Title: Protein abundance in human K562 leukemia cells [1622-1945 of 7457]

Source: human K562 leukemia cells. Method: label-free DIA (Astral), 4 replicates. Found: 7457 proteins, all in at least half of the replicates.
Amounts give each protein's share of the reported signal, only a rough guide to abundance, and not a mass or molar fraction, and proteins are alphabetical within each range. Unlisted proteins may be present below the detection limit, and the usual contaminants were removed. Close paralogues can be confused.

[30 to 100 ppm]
{"gene": "AARSD1", "protein": "Alanyl-tRNA editing protein Aarsd1"}
{"gene": "AATF", "protein": "Protein AATF"}
{"gene": "ABCB7", "protein": "Iron-sulfur clusters transporter ABCB7, mitochondrial"}
{"gene": "ABCF3", "protein": "ATP-binding cassette sub-family F member 3"}
{"gene": "ABI1", "protein": "Abl interactor 1"}
{"gene": "ACAA2", "protein": "3-ketoacyl-CoA thiolase, mitochondrial"}
{"gene": "ACO1", "protein": "Cytoplasmic aconitate hydratase"}
{"gene": "ACTR1A", "protein": "Alpha-centractin"}
{"gene": "AGL", "protein": "Glycogen debranching enzyme"}
{"gene": "AK3", "protein": "GTP:AMP phosphotransferase AK3, mitochondrial"}
{"gene": "ALDH1A1", "protein": "Aldehyde dehydrogenase 1A1"}
{"gene": "ALDH4A1", "protein": "Delta-1-pyrroline-5-carboxylate dehydrogenase, mitochondrial"}
{"gene": "ANAPC7", "protein": "Anaphase-promoting complex subunit 7"}
{"gene": "ANK1", "protein": "Ankyrin-1"}
{"gene": "ARID3A", "protein": "AT-rich interactive domain-containing protein 3A"}
{"gene": "ARL6IP5", "protein": "PRA1 family protein 3"}
{"gene": "ARPC5L", "protein": "Actin-related protein 2/3 complex subunit 5-like protein"}
{"gene": "ASF1A", "protein": "Histone chaperone ASF1A"}
{"gene": "ASMTL", "protein": "Probable bifunctional dTTP/UTP pyrophosphatase/methyltransferase protein"}
{"gene": "ATOX1", "protein": "Copper transport protein ATOX1"}
{"gene": "ATP1A2", "protein": "Sodium/potassium-transporting ATPase subunit alpha-2"}
{"gene": "ATP2A3", "protein": "Sarcoplasmic/endoplasmic reticulum calcium ATPase 3"}
{"gene": "ATP5MK", "protein": "ATP synthase F(0) complex subunit k, mitochondrial"}
{"gene": "ATP6V1D", "protein": "V-type proton ATPase subunit D"}
{"gene": "ATP6V1E1", "protein": "V-type proton ATPase subunit E 1"}
{"gene": "ATP6V1H", "protein": "V-type proton ATPase subunit H"}
{"gene": "ATXN10", "protein": "Ataxin-10"}
{"gene": "BET1", "protein": "BET1 homolog"}
{"gene": "BRD4", "protein": "Bromodomain-containing protein 4"}
{"gene": "BROX", "protein": "BRO1 domain-containing protein BROX"}
{"gene": "BUD31", "protein": "Protein BUD31 homolog"}
{"gene": "C19orf53", "protein": "Leydig cell tumor 10 kDa protein homolog"}
{"gene": "C8orf33", "protein": "UPF0488 protein C8orf33"}
{"gene": "CA8", "protein": "Carbonic anhydrase-related protein"}
{"gene": "CAVIN2", "protein": "Caveolae-associated protein 2"}
{"gene": "CCDC50", "protein": "Coiled-coil domain-containing protein 50"}
{"gene": "CCDC6", "protein": "Coiled-coil domain-containing protein 6"}
{"gene": "CD47", "protein": "Leukocyte surface antigen CD47"}
{"gene": "CDC23", "protein": "Cell division cycle protein 23 homolog"}
{"gene": "CDC34", "protein": "Ubiquitin-conjugating enzyme E2 R1"}
{"gene": "CDC73", "protein": "Parafibromin"}
{"gene": "CDK11A/CDK11B", "protein": "Cyclin-dependent kinase 11A"}
{"gene": "CDK5", "protein": "Cyclin-dependent kinase 5"}
{"gene": "CETN2", "protein": "Centrin-2"}
{"gene": "CHMP4A", "protein": "Charged multivesicular body protein 4a"}
{"gene": "CIAO2A", "protein": "Cytosolic iron-sulfur assembly component 2A"}
{"gene": "CLUH", "protein": "Clustered mitochondria protein homolog"}
{"gene": "CNOT1", "protein": "CCR4-NOT transcription complex subunit 1"}
{"gene": "COA7", "protein": "Cytochrome c oxidase assembly factor 7"}
{"gene": "COPS6", "protein": "COP9 signalosome complex subunit 6"}
{"gene": "COPS7B", "protein": "COP9 signalosome complex subunit 7b"}
{"gene": "COPS8", "protein": "COP9 signalosome complex subunit 8"}
{"gene": "CORO7", "protein": "Coronin-7"}
{"gene": "CPNE3", "protein": "Copine-3"}
{"gene": "CSTF2", "protein": "Cleavage stimulation factor subunit 2"}
{"gene": "CSTF2T", "protein": "Cleavage stimulation factor subunit 2 tau variant"}
{"gene": "CSTF3", "protein": "Cleavage stimulation factor subunit 3"}
{"gene": "CTBP1", "protein": "C-terminal-binding protein 1"}
{"gene": "CTR9", "protein": "RNA polymerase-associated protein CTR9 homolog"}
{"gene": "CTSC", "protein": "Dipeptidyl peptidase 1"}
{"gene": "CUL3", "protein": "Cullin-3"}
{"gene": "DCTPP1", "protein": "dCTP pyrophosphatase 1"}
{"gene": "DDX47", "protein": "Probable ATP-dependent RNA helicase DDX47"}
{"gene": "DDX52", "protein": "Probable ATP-dependent RNA helicase DDX52"}
{"gene": "DHX35", "protein": "Probable ATP-dependent RNA helicase DHX35"}
{"gene": "DIMT1", "protein": "Dimethyladenosine transferase"}
{"gene": "DPM1", "protein": "Dolichol-phosphate mannosyltransferase subunit 1"}
{"gene": "DPP3", "protein": "Dipeptidyl peptidase 3"}
{"gene": "DR1", "protein": "Protein Dr1"}
{"gene": "DRAP1", "protein": "Dr1-associated corepressor"}
{"gene": "DYNLL1", "protein": "Dynein light chain 1, cytoplasmic"}
{"gene": "EIF3A", "protein": "Eukaryotic translation initiation factor 3 subunit A"}
{"gene": "EIF4A2", "protein": "Eukaryotic initiation factor 4A-II"}
{"gene": "ELP1", "protein": "Elongator complex protein 1"}
{"gene": "EMC7", "protein": "Endoplasmic reticulum membrane protein complex subunit 7"}
{"gene": "EMG1", "protein": "Ribosomal RNA small subunit methyltransferase NEP1"}
{"gene": "ENOPH1", "protein": "Enolase-phosphatase E1"}
{"gene": "EPPK1", "protein": "Epiplakin"}
{"gene": "ERAL1", "protein": "GTPase Era, mitochondrial"}
{"gene": "FAF2", "protein": "FAS-associated factor 2"}
{"gene": "FARSA", "protein": "Phenylalanine--tRNA ligase alpha subunit"}
{"gene": "FHOD1", "protein": "FH1/FH2 domain-containing protein 1"}
{"gene": "FKBP15", "protein": "FK506-binding protein 15"}
{"gene": "GABARAP", "protein": "Gamma-aminobutyric acid receptor-associated protein"}
{"gene": "GCSH", "protein": "Glycine cleavage system H protein, mitochondrial"}
{"gene": "GLS", "protein": "Glutaminase kidney isoform, mitochondrial"}
{"gene": "GNB1", "protein": "Guanine nucleotide-binding protein G(I)/G(S)/G(T) subunit beta-1"}
{"gene": "GPS1", "protein": "COP9 signalosome complex subunit 1"}
{"gene": "GRWD1", "protein": "Glutamate-rich WD repeat-containing protein 1"}
{"gene": "GTF2F1", "protein": "General transcription factor IIF subunit 1"}
{"gene": "GTPBP3", "protein": "5-taurinomethyluridine-[tRNA] synthase subunit GTPB3, mitochondrial"}
{"gene": "HACD3", "protein": "Very-long-chain (3R)-3-hydroxyacyl-CoA dehydratase 3"}
{"gene": "HDAC6", "protein": "Protein deacetylase HDAC6"}
{"gene": "HDDC2", "protein": "5'-deoxynucleotidase HDDC2"}
{"gene": "HEXB", "protein": "Beta-hexosaminidase subunit beta"}
{"gene": "HEXIM1", "protein": "Protein HEXIM1"}
{"gene": "HGS", "protein": "Hepatocyte growth factor-regulated tyrosine kinase substrate"}
{"gene": "HIBADH", "protein": "3-hydroxyisobutyrate dehydrogenase, mitochondrial"}
{"gene": "HSP90AB4P", "protein": "Putative heat shock protein HSP 90-beta 4"}
{"gene": "HTATSF1", "protein": "17S U2 SnRNP complex component HTATSF1"}
{"gene": "IDH3G", "protein": "Isocitrate dehydrogenase [NAD] subunit gamma, mitochondrial"}
{"gene": "IK", "protein": "Protein Red"}
{"gene": "ILKAP", "protein": "Integrin-linked kinase-associated serine/threonine phosphatase 2C"}
{"gene": "IPO9", "protein": "Importin-9"}
{"gene": "IST1", "protein": "IST1 homolog"}
{"gene": "ITPA", "protein": "Inosine triphosphate pyrophosphatase"}
{"gene": "KGD4", "protein": "Alpha-ketoglutarate dehydrogenase component 4"}
{"gene": "KIF11", "protein": "Kinesin-like protein KIF11"}
{"gene": "KLC1", "protein": "Kinesin light chain 1"}
{"gene": "KTN1", "protein": "Kinectin"}
{"gene": "LANCL1", "protein": "Glutathione S-transferase LANCL1"}
{"gene": "LARP7", "protein": "La-related protein 7"}
{"gene": "LAS1L", "protein": "Ribosomal biogenesis protein LAS1L"}
{"gene": "LCMT1", "protein": "Leucine carboxyl methyltransferase 1"}
{"gene": "LIG1", "protein": "DNA ligase 1"}
{"gene": "LIG3", "protein": "DNA ligase 3"}
{"gene": "LLPH", "protein": "Protein LLP homolog"}
{"gene": "LRBA", "protein": "Lipopolysaccharide-responsive and beige-like anchor protein"}
{"gene": "LRRFIP2", "protein": "Leucine-rich repeat flightless-interacting protein 2"}
{"gene": "LSG1", "protein": "Large subunit GTPase 1 homolog"}
{"gene": "MACF1", "protein": "Microtubule-actin cross-linking factor 1, isoforms 1/2/3/4/5"}
{"gene": "MACROD1", "protein": "ADP-ribose glycohydrolase MACROD1"}
{"gene": "MAGEB1", "protein": "Melanoma-associated antigen B1"}
{"gene": "MAK16", "protein": "Protein MAK16 homolog"}
{"gene": "MAT2B", "protein": "Methionine adenosyltransferase 2 subunit beta"}
{"gene": "MBOAT7", "protein": "Membrane-bound acylglycerophosphatidylinositol O-acyltransferase MBOAT7"}
{"gene": "ME2", "protein": "NAD-dependent malic enzyme, mitochondrial"}
{"gene": "METTL5", "protein": "rRNA N(6)-adenosine-methyltransferase METTL5"}
{"gene": "MFAP1", "protein": "Microfibrillar-associated protein 1"}
{"gene": "MMAB", "protein": "Corrinoid adenosyltransferase MMAB"}
{"gene": "MMTAG2", "protein": "Multiple myeloma tumor-associated protein 2"}
{"gene": "MOGS", "protein": "Mannosyl-oligosaccharide glucosidase"}
{"gene": "MON2", "protein": "Protein MON2 homolog"}
{"gene": "MRE11", "protein": "Double-strand break repair protein MRE11"}
{"gene": "MRI1", "protein": "Methylthioribose-1-phosphate isomerase"}
{"gene": "MRPL1", "protein": "Large ribosomal subunit protein uL1m"}
{"gene": "MRPL14", "protein": "Large ribosomal subunit protein uL14m"}
{"gene": "MRPL16", "protein": "Large ribosomal subunit protein uL16m"}
{"gene": "MRPL17", "protein": "Large ribosomal subunit protein bL17m"}
{"gene": "MRPL19", "protein": "Large ribosomal subunit protein bL19m"}
{"gene": "MRPL22", "protein": "Large ribosomal subunit protein uL22m"}
{"gene": "MRPL24", "protein": "Large ribosomal subunit protein uL24m"}
{"gene": "MRPL38", "protein": "Large ribosomal subunit protein mL38"}
{"gene": "MRPL46", "protein": "Large ribosomal subunit protein mL46"}
{"gene": "MRPL48", "protein": "Large ribosomal subunit protein mL48"}
{"gene": "MRPL57", "protein": "Large ribosomal subunit protein mL63"}
{"gene": "MRPL9", "protein": "Large ribosomal subunit protein bL9m"}
{"gene": "MRPS23", "protein": "Small ribosomal subunit protein mS23"}
{"gene": "MRPS27", "protein": "Small ribosomal subunit protein mS27"}
{"gene": "MYCBP2", "protein": "E3 ubiquitin-protein ligase MYCBP2"}
{"gene": "NAE1", "protein": "NEDD8-activating enzyme E1 regulatory subunit"}
{"gene": "NCAPG", "protein": "Condensin complex subunit 3"}
{"gene": "NDUFA5", "protein": "NADH dehydrogenase [ubiquinone] 1 alpha subcomplex subunit 5"}
{"gene": "NDUFA6", "protein": "NADH dehydrogenase [ubiquinone] 1 alpha subcomplex subunit 6"}
{"gene": "NDUFA8", "protein": "NADH dehydrogenase [ubiquinone] 1 alpha subcomplex subunit 8"}
{"gene": "NDUFB6", "protein": "NADH dehydrogenase [ubiquinone] 1 beta subcomplex subunit 6"}
{"gene": "NDUFC2", "protein": "NADH dehydrogenase [ubiquinone] 1 subunit C2"}
{"gene": "NDUFS5", "protein": "NADH dehydrogenase [ubiquinone] iron-sulfur protein 5"}
{"gene": "NDUFS8", "protein": "NADH dehydrogenase [ubiquinone] iron-sulfur protein 8, mitochondrial"}
{"gene": "NDUFV1", "protein": "NADH dehydrogenase [ubiquinone] flavoprotein 1, mitochondrial"}
{"gene": "NDUFV2", "protein": "NADH dehydrogenase [ubiquinone] flavoprotein 2, mitochondrial"}
{"gene": "NES", "protein": "Nestin"}
{"gene": "NFS1", "protein": "Cysteine desulfurase"}
{"gene": "NHERF1", "protein": "Na(+)/H(+) exchange regulatory cofactor NHE-RF1"}
{"gene": "NIBAN2", "protein": "Protein Niban 2"}
{"gene": "NIFK", "protein": "MKI67 FHA domain-interacting nucleolar phosphoprotein"}
{"gene": "NOC3L", "protein": "Nucleolar complex protein 3 homolog"}
{"gene": "NOL10", "protein": "Nucleolar protein 10"}
{"gene": "NOP14", "protein": "Nucleolar protein 14"}
{"gene": "NOPCHAP1", "protein": "NOP protein chaperone 1"}
{"gene": "NSA2", "protein": "Ribosome biogenesis protein NSA2 homolog"}
{"gene": "NSDHL", "protein": "Sterol-4-alpha-carboxylate 3-dehydrogenase, decarboxylating"}
{"gene": "NT5C", "protein": "5'(3')-deoxyribonucleotidase, cytosolic type"}
{"gene": "NTMT1", "protein": "N-terminal Xaa-Pro-Lys N-methyltransferase 1"}
{"gene": "NUB1", "protein": "NEDD8 ultimate buster 1"}
{"gene": "NUCB2", "protein": "Nucleobindin-2"}
{"gene": "NUDCD1", "protein": "NudC domain-containing protein 1"}
{"gene": "NUDT4/NUDT4B", "protein": "Diphosphoinositol polyphosphate phosphohydrolase 2"}
{"gene": "NUP35", "protein": "Nucleoporin NUP35"}
{"gene": "NUP37", "protein": "Nucleoporin Nup37"}
{"gene": "NUP62", "protein": "Nuclear pore glycoprotein p62"}
{"gene": "NUP88", "protein": "Nuclear pore complex protein Nup88"}
{"gene": "OGDH", "protein": "2-oxoglutarate dehydrogenase complex component E1"}
{"gene": "OPA3", "protein": "Optic atrophy 3 protein"}
{"gene": "OSGEP", "protein": "tRNA N6-adenosine threonylcarbamoyltransferase"}
{"gene": "OXSR1", "protein": "Serine/threonine-protein kinase OSR1"}
{"gene": "P3H1", "protein": "Prolyl 3-hydroxylase 1"}
{"gene": "PAIP1", "protein": "Polyadenylate-binding protein-interacting protein 1"}
{"gene": "PAK1IP1", "protein": "p21-activated protein kinase-interacting protein 1"}
{"gene": "PDCL3", "protein": "Phosducin-like protein 3"}
{"gene": "PDE12", "protein": "2',5'-phosphodiesterase 12"}
{"gene": "PDHX", "protein": "Pyruvate dehydrogenase protein X component, mitochondrial"}
{"gene": "PELP1", "protein": "Proline-, glutamic acid- and leucine-rich protein 1"}
{"gene": "PFDN4", "protein": "Prefoldin subunit 4"}
{"gene": "PFKM", "protein": "ATP-dependent 6-phosphofructokinase, muscle type"}
{"gene": "PGP", "protein": "Glycerol-3-phosphate phosphatase"}
{"gene": "PHIP", "protein": "PH-interacting protein"}
{"gene": "PHPT1", "protein": "14 kDa phosphohistidine phosphatase"}
{"gene": "PIP4K2A", "protein": "Phosphatidylinositol 5-phosphate 4-kinase type-2 alpha"}
{"gene": "PLOD3", "protein": "Multifunctional procollagen lysine hydroxylase and glycosyltransferase LH3"}
{"gene": "PLRG1", "protein": "Pleiotropic regulator 1"}
{"gene": "PML", "protein": "Protein PML"}
{"gene": "PMM2", "protein": "Phosphomannomutase 2"}
{"gene": "PNPO", "protein": "Pyridoxine-5'-phosphate oxidase"}
{"gene": "POLR2A", "protein": "DNA-directed RNA polymerase II subunit RPB1"}
{"gene": "PPIG", "protein": "Peptidyl-prolyl cis-trans isomerase G"}
{"gene": "PPIL4", "protein": "Peptidyl-prolyl cis-trans isomerase-like 4"}
{"gene": "PPP1R10", "protein": "Serine/threonine-protein phosphatase 1 regulatory subunit 10"}
{"gene": "PPP1R12A", "protein": "Protein phosphatase 1 regulatory subunit 12A"}
{"gene": "PPP1R8", "protein": "Nuclear inhibitor of protein phosphatase 1"}
{"gene": "PPP2R1B", "protein": "Serine/threonine-protein phosphatase 2A 65 kDa regulatory subunit A beta isoform"}
{"gene": "PREP", "protein": "Prolyl endopeptidase"}
{"gene": "PRKAR2B", "protein": "cAMP-dependent protein kinase type II-beta regulatory subunit"}
{"gene": "PRKRA", "protein": "Interferon-inducible double-stranded RNA-dependent protein kinase activator A"}
{"gene": "PRP4K", "protein": "Serine/threonine-protein kinase PRP4 homolog"}
{"gene": "PRRC2A", "protein": "Protein PRRC2A"}
{"gene": "PTPA", "protein": "Serine/threonine-protein phosphatase 2A activator"}
{"gene": "PTPN23", "protein": "Tyrosine-protein phosphatase non-receptor type 23"}
{"gene": "PTPRC", "protein": "Receptor-type tyrosine-protein phosphatase C"}
{"gene": "PTRH2", "protein": "Peptidyl-tRNA hydrolase 2, mitochondrial"}
{"gene": "PUM3", "protein": "Pumilio homolog 3"}
{"gene": "PURA", "protein": "Transcriptional activator protein Pur-alpha"}
{"gene": "PUS1", "protein": "Pseudouridylate synthase 1 homolog"}
{"gene": "PWP1", "protein": "Periodic tryptophan protein 1 homolog"}
{"gene": "PWP2", "protein": "Periodic tryptophan protein 2 homolog"}
{"gene": "PXN", "protein": "Paxillin"}
{"gene": "QDPR", "protein": "Dihydropteridine reductase"}
{"gene": "RAB13", "protein": "Ras-related protein Rab-13"}
{"gene": "RAD21", "protein": "Double-strand-break repair protein rad21 homolog"}
{"gene": "RALYL", "protein": "RNA-binding Raly-like protein"}
{"gene": "RAP2B", "protein": "Ras-related protein Rap-2b"}
{"gene": "RBM10", "protein": "RNA-binding protein 10"}
{"gene": "RBM22", "protein": "Pre-mRNA-splicing factor RBM22"}
{"gene": "RBMXL1", "protein": "RNA binding motif protein, X-linked-like-1"}
{"gene": "RCOR3", "protein": "REST corepressor 3"}
{"gene": "RECQL", "protein": "ATP-dependent DNA helicase Q1"}
{"gene": "RFC4", "protein": "Replication factor C subunit 4"}
{"gene": "RFC5", "protein": "Replication factor C subunit 5"}
{"gene": "RHOC", "protein": "Rho-related GTP-binding protein RhoC"}
{"gene": "RHOT2", "protein": "Mitochondrial Rho GTPase 2"}
{"gene": "RMDN1", "protein": "Regulator of microtubule dynamics protein 1"}
{"gene": "RNF114", "protein": "E3 ubiquitin-protein ligase RNF114"}
{"gene": "RPIA", "protein": "Ribose-5-phosphate isomerase"}
{"gene": "RPL26L1", "protein": "Ribosomal protein uL24-like"}
{"gene": "RPL7L1", "protein": "Ribosomal protein uL30-like"}
{"gene": "RPP30", "protein": "Ribonuclease P protein subunit p30"}
{"gene": "RRM2", "protein": "Ribonucleoside-diphosphate reductase subunit M2"}
{"gene": "RRP1B", "protein": "Ribosomal RNA processing protein 1 homolog B"}
{"gene": "SAAL1", "protein": "Protein SAAL1"}
{"gene": "SAMM50", "protein": "Sorting and assembly machinery component 50 homolog"}
{"gene": "SCAF4", "protein": "SR-related and CTD-associated factor 4"}
{"gene": "SCFD1", "protein": "Sec1 family domain-containing protein 1"}
{"gene": "SCO1", "protein": "Protein SCO1 homolog, mitochondrial"}
{"gene": "SEPTIN8", "protein": "Septin-8"}
{"gene": "SH3BGRL", "protein": "Adapter SH3BGRL"}
{"gene": "SIN3A", "protein": "Paired amphipathic helix protein Sin3a"}
{"gene": "SLC25A12", "protein": "Electrogenic aspartate/glutamate antiporter SLC25A12, mitochondrial"}
{"gene": "SLC2A1", "protein": "Solute carrier family 2, facilitated glucose transporter member 1"}
{"gene": "SLC7A1", "protein": "High affinity cationic amino acid transporter 1"}
{"gene": "SLK", "protein": "STE20-like serine/threonine-protein kinase"}
{"gene": "SMARCA4", "protein": "SWI/SNF-related matrix-associated actin-dependent regulator of chromatin subfamily A member 4"}
{"gene": "SMARCD2", "protein": "SWI/SNF-related matrix-associated actin-dependent regulator of chromatin subfamily D member 2"}
{"gene": "SMC2", "protein": "Structural maintenance of chromosomes protein 2"}
{"gene": "SMCHD1", "protein": "Structural maintenance of chromosomes flexible hinge domain-containing protein 1"}
{"gene": "SNX1", "protein": "Sorting nexin-1"}
{"gene": "SNX5", "protein": "Sorting nexin-5"}
{"gene": "SNX9", "protein": "Sorting nexin-9"}
{"gene": "SON", "protein": "Protein SON"}
{"gene": "SPC24", "protein": "Kinetochore protein Spc24"}
{"gene": "SPC25", "protein": "Kinetochore protein Spc25"}
{"gene": "SPTLC1", "protein": "Serine palmitoyltransferase 1"}
{"gene": "SQSTM1", "protein": "Sequestosome-1"}
{"gene": "SRA1", "protein": "Steroid receptor RNA activator 1"}
{"gene": "SRPK1", "protein": "SRSF protein kinase 1"}
{"gene": "SRSF5", "protein": "Serine/arginine-rich splicing factor 5"}
{"gene": "STAT1", "protein": "Signal transducer and activator of transcription 1-alpha/beta"}
{"gene": "STX12", "protein": "Syntaxin-12"}
{"gene": "SUCLA2", "protein": "Succinate--CoA ligase [ADP-forming] subunit beta, mitochondrial"}
{"gene": "SYNGR2", "protein": "Synaptogyrin-2"}
{"gene": "TACO1", "protein": "Translational activator of cytochrome c oxidase 1"}
{"gene": "TBCE", "protein": "Tubulin-specific chaperone E"}
{"gene": "TBL1XR1", "protein": "F-box-like/WD repeat-containing protein TBL1XR1"}
{"gene": "TCAF1", "protein": "TRPM8 channel-associated factor 1"}
{"gene": "THOC1", "protein": "THO complex subunit 1"}
{"gene": "THOC6", "protein": "THO complex subunit 6"}
{"gene": "THUMPD1", "protein": "THUMP domain-containing protein 1"}
{"gene": "TMA16", "protein": "Translation machinery-associated protein 16"}
{"gene": "TMEM268", "protein": "Transmembrane protein 268"}
{"gene": "TMX3", "protein": "Protein disulfide-isomerase TMX3"}
{"gene": "TOR1AIP1", "protein": "Torsin-1A-interacting protein 1"}
{"gene": "TP53RK", "protein": "EKC/KEOPS complex subunit TP53RK"}
{"gene": "TRA2A", "protein": "Transformer-2 protein homolog alpha"}
{"gene": "TRAFD1", "protein": "TRAF-type zinc finger domain-containing protein 1"}
{"gene": "TRAPPC13", "protein": "Trafficking protein particle complex subunit 13"}
{"gene": "TRIP10", "protein": "Cdc42-interacting protein 4"}
{"gene": "TRMT1", "protein": "tRNA (guanine(26)-N(2))-dimethyltransferase"}
{"gene": "TSR1", "protein": "Pre-rRNA-processing protein TSR1 homolog"}
{"gene": "TTC27", "protein": "Tetratricopeptide repeat protein 27"}
{"gene": "TTC4", "protein": "Tetratricopeptide repeat protein 4"}
{"gene": "TUBB3", "protein": "Tubulin beta-3 chain"}
{"gene": "TXLNA", "protein": "Alpha-taxilin"}
{"gene": "UBA5", "protein": "Ubiquitin-like modifier-activating enzyme 5"}
{"gene": "UBE2S", "protein": "Ubiquitin-conjugating enzyme E2 S"}
{"gene": "UBL4A", "protein": "Ubiquitin-like protein 4A"}
{"gene": "UBLCP1", "protein": "Ubiquitin-like domain-containing CTD phosphatase 1"}
{"gene": "UGDH", "protein": "UDP-glucose 6-dehydrogenase"}
{"gene": "UGGT1", "protein": "UDP-glucose:glycoprotein glucosyltransferase 1"}
{"gene": "UMPS", "protein": "Uridine 5'-monophosphate synthase"}
{"gene": "UNC45A", "protein": "Protein unc-45 homolog A"}
{"gene": "USP9X", "protein": "Ubiquitin carboxyl-terminal hydrolase 9X"}
{"gene": "UTP15", "protein": "U3 small nucleolar RNA-associated protein 15 homolog"}
{"gene": "UTP3", "protein": "Something about silencing protein 10"}
{"gene": "VAMP3/VAMP2", "protein": "Vesicle-associated membrane protein 3"}
{"gene": "VPS4A", "protein": "Vacuolar protein sorting-associated protein 4A"}
{"gene": "WASHC4", "protein": "WASH complex subunit 4"}
{"gene": "WDR3", "protein": "WD repeat-containing protein 3"}
{"gene": "WDR36", "protein": "WD repeat-containing protein 36"}
{"gene": "WDR46", "protein": "WD repeat-containing protein 46"}
{"gene": "WDR5", "protein": "WD repeat-containing protein 5"}
{"gene": "XPO7", "protein": "Exportin-7"}
{"gene": "XRCC1", "protein": "DNA repair protein XRCC1"}
{"gene": "YOD1", "protein": "Ubiquitin thioesterase OTU1"}
{"gene": "ZPR1", "protein": "Zinc finger protein ZPR1"}
{"gene": "ZRSR2", "protein": "U2 small nuclear ribonucleoprotein auxiliary factor 35 kDa subunit-related protein 2"}